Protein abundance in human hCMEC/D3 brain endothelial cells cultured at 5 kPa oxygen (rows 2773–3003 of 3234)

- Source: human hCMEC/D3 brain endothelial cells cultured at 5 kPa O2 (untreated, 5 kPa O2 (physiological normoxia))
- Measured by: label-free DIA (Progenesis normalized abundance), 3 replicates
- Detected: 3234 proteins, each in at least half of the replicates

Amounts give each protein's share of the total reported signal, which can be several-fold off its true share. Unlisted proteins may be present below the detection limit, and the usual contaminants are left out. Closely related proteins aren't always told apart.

rank	gene name	protein	abundance (ppm)	seen in
2773	IL1RL1	Interleukin-1 receptor-like 1	19	3/3
2774	RPS6KC1	Ribosomal protein S6 kinase delta-1	19	3/3
2775	ZC3H4	Zinc finger CCCH domain-containing protein 4	19	3/3
2776	ARNT	Aryl hydrocarbon receptor nuclear translocator	19	3/3
2777	ZC3H7A	Zinc finger CCCH domain-containing protein 7A	19	3/3
2778	SLFN5	Schlafen family member 5	19	3/3
2779	SUCO	SUN domain-containing ossification factor	19	3/3
2780	WNK1	Serine/threonine-protein kinase WNK1	19	3/3
2781	MAP2K2	Dual specificity mitogen-activated protein kinase kinase 2	19	3/3
2782	DTNA	Dystrobrevin	19	3/3
2783	SH3KBP1	SH3 domain-containing kinase-binding protein 1	19	3/3
2784	TBC1D15	TBC1 domain family member 15	19	3/3
2785	BBS2	Bardet-Biedl syndrome 2	19	3/3
2786	CENPT	Centromere protein T	19	3/3
2787	ZNF185	Zinc finger protein 185	19	3/3
2788	PRPSAP2	Phosphoribosyl pyrophosphate synthase-associated protein 2	19	3/3
2789	SRSF9	Serine/arginine-rich splicing factor 9	19	3/3
2790	SLIRP	SRA stem-loop-interacting RNA-binding protein, mitochondrial	19	3/3
2791	PFKFB4	6-phosphofructo-2-kinase/fructose-2,6-biphosphatase 4	19	3/3
2792	IFITM3	Interferon-induced transmembrane protein 3	19	3/3
2793	UBTF	Nucleolar transcription factor 1	19	3/3
2794	YME1L1	ATP-dependent zinc metalloprotease YME1L1	19	3/3
2795	MRPL10	Large ribosomal subunit protein uL10m	18	3/3
2796	DDX60	Probable ATP-dependent RNA helicase DDX60	18	3/3
2797	ITGA2	Integrin alpha-2	18	3/3
2798	TGFBI	Transforming growth factor-beta-induced protein ig-h3	18	3/3
2799	KHNYN	Protein KHNYN	18	3/3
2800	HSP90AB2P	Putative heat shock protein HSP 90-beta 2	18	3/3
2801	HEBP1	Heme-binding protein 1	18	3/3
2802	BNIP5	Protein BNIP5	18	3/3
2803	BAZ1B	Tyrosine-protein kinase BAZ1B	18	3/3
2804	GPX1	Glutathione peroxidase 1	18	3/3
2805	CNP	2',3'-cyclic-nucleotide 3'-phosphodiesterase	18	3/3
2806	TCOF1	Treacle protein	18	3/3
2807	NUP85	Nuclear pore complex protein Nup85	18	3/3
2808	CEP290	Centrosomal protein 290	18	3/3
2809	PGAM4	Probable phosphoglycerate mutase 4	18	3/3
2810	SARS2	Serine--tRNA ligase, mitochondrial	18	3/3
2811	EXPH5	Exophilin-5	18	3/3
2812	TCEA1	Transcription elongation factor A protein 1	18	3/3
2813	OCRL	Inositol polyphosphate 5-phosphatase OCRL	18	3/3
2814	SCAMP1	Secretory carrier-associated membrane protein 1	18	3/3
2815	CCDC191	Coiled-coil domain-containing protein 191	17	3/3
2816	MYO18A	Unconventional myosin-XVIIIa	17	3/3
2817	LYPLA2	Acyl-protein thioesterase 2	17	3/3
2818	DKK3	Dickkopf-related protein 3	17	3/3
2819	CA2	Carbonic anhydrase 2	17	3/3
2820	SYTL4	Synaptotagmin-like protein 4	17	3/3
2821	TSEN54	tRNA splicing endonuclease subunit 54	17	3/3
2822	RRP1B	Ribosomal RNA processing protein 1 homolog B	17	3/3
2823	DNAH14	Dynein axonemal heavy chain 14	17	3/3
2824	GAA	Lysosomal alpha-glucosidase	17	3/3
2825	EIF4E2	Eukaryotic translation initiation factor 4E type 2	17	3/3
2826	TBL1XR1	F-box-like/WD repeat-containing protein TBL1XR1	17	3/3
2827	ANP32B	Acidic leucine-rich nuclear phosphoprotein 32 family member B	17	3/3
2828	YWHAG	14-3-3 protein gamma	17	3/3
2829	TIPRL	TIP41-like protein	17	3/3
2830	FCHSD2	F-BAR and double SH3 domains protein 2	17	3/3
2831	ARHGEF10	Rho guanine nucleotide exchange factor 10	17	3/3
2832	ZNF326	DBIRD complex subunit ZNF326	17	3/3
2833	ACTR1B	Beta-centractin	17	3/3
2834	ATP12A	Potassium-transporting ATPase alpha chain 2	17	3/3
2835	CAMTA2	Calmodulin-binding transcription activator 2	17	3/3
2836	SNX9	Sorting nexin	17	3/3
2837	PCNP	PEST proteolytic signal-containing nuclear protein	17	3/3
2838	M6PR	Cation-dependent mannose-6-phosphate receptor	17	3/3
2839	RAB3B	Ras-related protein Rab-3B	17	3/3
2840	ATP6V0A2	V-type proton ATPase 116 kDa subunit a 2	17	3/3
2841	BAIAP2L1	BAR/IMD domain-containing adapter protein 2-like 1	17	3/3
2842	CIRBP	Cold-inducible RNA-binding protein	17	3/3
2843	MRPL37	Large ribosomal subunit protein mL37	17	3/3
2844	LSM4	U6 snRNA-associated Sm-like protein LSm4	17	3/3
2845	BLZF1	Golgin-45	17	3/3
2846	MCTS1/MCTS2	Malignant T-cell-amplified sequence 1	16	3/3
2847	ASPSCR1	Tether containing UBX domain for GLUT4	16	3/3
2848	TGFB1	Transforming growth factor beta	16	3/3
2849	MLH1	MutL homolog 1	16	3/3
2850	CACNA2D3	Voltage-dependent calcium channel subunit alpha-2/delta-3	16	3/3
2851	PPIL1	Peptidyl-prolyl cis-trans isomerase-like 1	16	3/3
2852	NSD1	Histone-lysine N-methyltransferase, H3 lysine-36 specific	16	3/3
2853	GRIA2	Glutamate receptor	16	3/3
2854	ADSL	Adenylosuccinate lyase	16	3/3
2855	TUBB4B	Tubulin beta-4B chain	16	3/3
2856	COPS2	COP9 signalosome complex subunit 2	16	3/3
2857	ECI1	Enoyl-CoA delta isomerase 1, mitochondrial	16	3/3
2858	HELLS	Lymphoid-specific helicase	16	3/3
2859	MANF	Mesencephalic astrocyte-derived neurotrophic factor	16	3/3
2860	DNAJC2	DnaJ homolog subfamily C member 2	15	3/3
2861	SRSF4	Serine/arginine-rich splicing factor 4	15	3/3
2862	INPP5F	Phosphatidylinositide phosphatase SAC2	15	3/3
2863	NSD3	Histone-lysine N-methyltransferase NSD3	15	3/3
2864	PDHA1/PDHA2	Pyruvate dehydrogenase E1 component subunit alpha, somatic form, mitochondrial	15	3/3
2865	MAU2	MAU2 chromatid cohesion factor homolog	15	3/3
2866	SBDS	Ribosome maturation protein SBDS	15	3/3
2867	HOXC6	Homeobox protein Hox-C6	15	3/3
2868	CLUH	Clustered mitochondria protein homolog	15	3/3
2869	TIMP1	Metalloproteinase inhibitor 1	15	3/3
2870	SMARCD3	SWI/SNF-related matrix-associated actin-dependent regulator of chromatin subfamily D member 3	15	3/3
2871	MSH4	MutS protein homolog 4	15	3/3
2872	CPSF6	Cleavage and polyadenylation specificity factor subunit 6	15	3/3
2873	EML2	Echinoderm microtubule-associated protein-like 2	15	3/3
2874	FOLH1	Glutamate carboxypeptidase 2	15	3/3
2875	ASMTL	Probable bifunctional dTTP/UTP pyrophosphatase/methyltransferase protein	15	3/3
2876	CCDC50	Coiled-coil domain-containing protein 50	15	3/3
2877	RBM15	RNA-binding protein 15	15	3/3
2878	CASP1	Caspase-1	15	3/3
2879	POFUT2	GDP-fucose protein O-fucosyltransferase 2	15	3/3
2880	CCNB1	G2/mitotic-specific cyclin-B1	15	3/3
2881	VPS18	Vacuolar protein sorting-associated protein 18 homolog	14	3/3
2882	ADI1	Acireductone dioxygenase	14	3/3
2883	FADD	FAS-associated death domain protein	14	3/3
2884	CYB5A	Cytochrome b5	14	3/3
2885	AMBRA1	Activating molecule in BECN1-regulated autophagy protein 1	14	3/3
2886	BAZ2A	Bromodomain adjacent to zinc finger domain protein 2A	14	3/3
2887	STK24	Serine/threonine-protein kinase 24	14	3/3
2888	PIGK	GPI-anchor transamidase	14	3/3
2889	ANKRD20A2P/ANKRD20A3P	Putative ankyrin repeat domain-containing protein 20A2	14	3/3
2890	RBSN	Rabenosyn-5	14	3/3
2891	SEMA3F	Semaphorin-3F	14	3/3
2892	HIRA	Protein HIRA	14	3/3
2893	DNM3	Dynamin-3	14	3/3
2894	DZIP1L	Cilium assembly protein DZIP1L	14	3/3
2895	BCAS2	Pre-mRNA-splicing factor SPF27	14	3/3
2896	PSMB6	Proteasome subunit beta type-6	14	3/3
2897	SRM	Spermidine synthase	14	3/3
2898	AFG3L2	Mitochondrial inner membrane m-AAA protease component AFG3L2	14	3/3
2899	KPNA4	Importin subunit alpha-3	14	3/3
2900	KCNQ2	Potassium voltage-gated channel subfamily KQT member 2	14	3/3
2901	NFS1	Cysteine desulfurase	13	3/3
2902	AMN1	Protein AMN1 homolog	13	3/3
2903	MAPKAP1	MAPK associated protein 1	13	3/3
2904	ADAMTS12	A disintegrin and metalloproteinase with thrombospondin motifs 12	13	3/3
2905	OS9	Protein OS-9	13	3/3
2906	CEP63	Centrosomal protein of 63 kDa	13	3/3
2907	KIAA1217	Sickle tail protein homolog	13	3/3
2908	GAS2L2	GAS2-like protein 2	13	3/3
2909	LAMC1	Laminin subunit gamma-1	13	3/3
2910	CAMK2B	Calcium/calmodulin-dependent protein kinase type II subunit beta	13	3/3
2911	ITSN2	Intersectin-2	13	3/3
2912	RPS6KA1	Ribosomal protein S6 kinase alpha-1	13	3/3
2913	TNS3	Tensin-3	13	3/3
2914	AGBL2	Cytosolic carboxypeptidase 2	13	3/3
2915	EEF1E1	Eukaryotic translation elongation factor 1 epsilon-1	13	3/3
2916	RALGAPB	Ral GTPase-activating protein subunit beta	13	3/3
2917	DERPC	Decreased expression in renal and prostate cancer protein	13	3/3
2918	L1TD1	LINE-1 type transposase domain-containing protein 1	13	3/3
2919	NOL6	Nucleolar protein 6	13	3/3
2920	KLHDC10	Kelch domain-containing protein 10	13	3/3
2921	SRP14	Signal recognition particle 14 kDa protein	13	3/3
2922	ATAD3B	ATPase family AAA domain-containing protein 3B	12	3/3
2923	MAGI2	Membrane-associated guanylate kinase, WW and PDZ domain-containing protein 2	12	3/3
2924	CTNNA2	Catenin alpha-2	12	3/3
2925	MOV10	Helicase MOV-10	12	3/3
2926	FBXL13	F-box and leucine-rich repeat protein 13	12	3/3
2927	USP8	Ubiquitin carboxyl-terminal hydrolase 8	12	3/3
2928	RAB3C	Ras-related protein Rab-3C	12	3/3
2929	HEXIM1	Protein HEXIM1	12	3/3
2930	SRSF10/SRSF12	Serine/arginine-rich splicing factor 10	12	3/3
2931	MAST4	Microtubule-associated serine/threonine-protein kinase 4	12	3/3
2932	CERT1	Ceramide transfer protein	12	2/3
2933	NOP14	Nucleolar protein 14	12	3/3
2934	ANKS6	Ankyrin repeat and SAM domain-containing protein 6	12	3/3
2935	F8W6L3	Kinesin light chain	12	3/3
2936	DAB2	Disabled homolog 2	12	3/3
2937	CCDC57	Coiled-coil domain-containing protein 57	12	3/3
2938	LARP7	La-related protein 7	12	3/3
2939	FBXW7	F-box/WD repeat-containing protein 7	12	3/3
2940	SHF	Src homology 2 domain containing F	12	3/3
2941	MSLN	Mesothelin	12	3/3
2942	GNAI1	Guanine nucleotide-binding protein G(i) subunit alpha-1	12	3/3
2943	SART3	Spliceosome associated factor 3, U4/U6 recycling protein	12	3/3
2944	HTT	Huntingtin	12	3/3
2945	LAMB3	Laminin subunit beta-3	12	3/3
2946	NT5C1B	Cytosolic 5'-nucleotidase 1B	12	3/3
2947	NCAPG	Condensin complex subunit 3	12	3/3
2948	CSTF2	Cleavage stimulation factor subunit 2	12	3/3
2949	PSTK	Chromosome 10 open reading frame 89, isoform CRA_b	12	3/3
2950	PPP6R1	Serine/threonine-protein phosphatase 6 regulatory subunit 1	12	3/3
2951	NAV3	Neuron navigator 3	12	2/3
2952	KIF16B	Kinesin family member 16B	11	3/3
2953	NUCB1	Nucleobindin-1	11	3/3
2954	TMED9	Transmembrane emp24 domain-containing protein 9	11	3/3
2955	PUDP	Pseudouridine-5'-phosphatase	11	3/3
2956	HOOK1	Protein Hook homolog 1	11	3/3
2957	USP32	Ubiquitin carboxyl-terminal hydrolase 32	11	3/3
2958	TAB2	TGF-beta-activated kinase 1 and MAP3K7-binding protein 2	11	3/3
2959	CPNE5	Copine-5	11	3/3
2960	KRT20	Keratin, type I cytoskeletal 20	11	3/3
2961	HARS1	Histidine--tRNA ligase, cytoplasmic	11	3/3
2962	PIPSL	Putative PIP5K1A and PSMD4-like protein	11	3/3
2963	RGPD1/RGPD2	RANBP2-like and GRIP domain-containing protein 1	11	3/3
2964	NBEAL1	Neurobeachin-like protein 1	11	3/3
2965	SMYD4	Protein-lysine N-methyltransferase SMYD4	11	3/3
2966	HSD3B1	3 beta-hydroxysteroid dehydrogenase/Delta 5-->4-isomerase type 1	11	3/3
2967	ABHD14B	Putative protein-lysine deacylase ABHD14B	11	3/3
2968	IFT81	Intraflagellar transport protein 81 homolog	11	3/3
2969	PTPRM	Receptor-type tyrosine-protein phosphatase mu	11	3/3
2970	ETF1	Eukaryotic peptide chain release factor subunit 1	11	3/3
2971	STAU2	Double-stranded RNA-binding protein Staufen homolog 2	11	3/3
2972	NPR2	Atrial natriuretic peptide receptor 2	11	3/3
2973	LAMA4	Laminin subunit alpha-4	11	3/3
2974	TLX2	T-cell leukemia homeobox protein 2	10	3/3
2975	CDK14	Cyclin-dependent kinase 14	10	3/3
2976	CRKL	Crk-like protein	10	3/3
2977	DICER1	Endoribonuclease Dicer	10	3/3
2978	DDX56	Probable ATP-dependent RNA helicase DDX56	10	3/3
2979	SUCLG1	Succinate--CoA ligase [ADP/GDP-forming] subunit alpha, mitochondrial	10	3/3
2980	NEFL	Neurofilament light polypeptide	10	3/3
2981	CNGA1	Cyclic nucleotide-gated channel alpha-1	10	3/3
2982	STX11	Syntaxin-11	10	3/3
2983	PRKAR2A	cAMP-dependent protein kinase type II-alpha regulatory subunit	10	3/3
2984	HUWE1	HECT-type E3 ubiquitin transferase	10	3/3
2985	PLBD2	Putative phospholipase B-like 2	10	3/3
2986	IWS1	Protein IWS1 homolog	10	3/3
2987	ATP9B	Probable phospholipid-transporting ATPase IIB	10	3/3
2988	ACBD5	Acyl-CoA-binding domain-containing protein 5	10	3/3
2989	TRAPPC8	Trafficking protein particle complex subunit 8	10	3/3
2990	PPM1F	Protein phosphatase 1F	9.9	3/3
2991	DYRK1B	Dual specificity tyrosine-phosphorylation-regulated kinase 1B	9.9	3/3
2992	TSNAXIP1	Translin-associated factor X-interacting protein 1	9.9	3/3
2993	DROSHA	Ribonuclease 3	9.9	3/3
2994	DLGAP2	Disks large-associated protein 2	9.8	3/3
2995	KPNA1	Importin subunit alpha-5	9.8	3/3
2996	PIKFYVE	1-phosphatidylinositol 3-phosphate 5-kinase	9.7	3/3
2997	TSSK1B	Testis-specific serine/threonine-protein kinase 1	9.7	3/3
2998	LMAN2L	VIP36-like protein	9.5	3/3
2999	ARHGEF3	Rho guanine nucleotide exchange factor 3	9.4	3/3
3000	CDON	Cell adhesion molecule-related/down-regulated by oncogenes	9.4	3/3
3001	REXO1L1P	Putative exonuclease GOR	9.3	3/3
3002	FARP1	FERM, ARHGEF and pleckstrin domain-containing protein 1	9.3	3/3
3003	AKR7A2	Aflatoxin B1 aldehyde reductase member 2	9.2	3/3